Title: Aedes aegypti 5571809 – Nuclear migration protein nudC [Q17KI6]

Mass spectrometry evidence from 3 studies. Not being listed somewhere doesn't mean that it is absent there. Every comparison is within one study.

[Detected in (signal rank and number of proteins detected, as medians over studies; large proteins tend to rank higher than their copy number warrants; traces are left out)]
- testis (Aedes aegypti with Wolbachia pipientis) [rank 240 of 2400 (1 study)]
- Aag-2 cells [rank 600 of 1400 (1 study)]
- Aag-2 cells (Aedes aegypti with Chikungunya virus) [rank 760 of 1300 (1 study)]
- midgut [rank 1500 of 2900 (1 study)]

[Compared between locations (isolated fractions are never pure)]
- early embryo vs testis — Aedes aegypti — quantified only in testis (n=3)